Cupriavidus metallidurans Protein GrpE (grpE) [Q1LPN6]

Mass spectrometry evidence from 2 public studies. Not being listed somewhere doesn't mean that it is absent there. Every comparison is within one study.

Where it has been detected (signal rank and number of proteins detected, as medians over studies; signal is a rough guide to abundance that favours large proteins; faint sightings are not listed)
* cultured cells: rank 880 of 1900 (2 studies, 530 to 1200)

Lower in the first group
* copper ions (2 days) vs untreated [Cupriavidus metallidurans CH34 cells in mineral water]: 4× (n=3)
* copper ions (3 days) vs untreated [Cupriavidus metallidurans CH34 cells in mineral water]: 13× (n=3)
* copper ions (4 days) vs untreated [Cupriavidus metallidurans CH34 cells in mineral water]: 3.6× (n=3)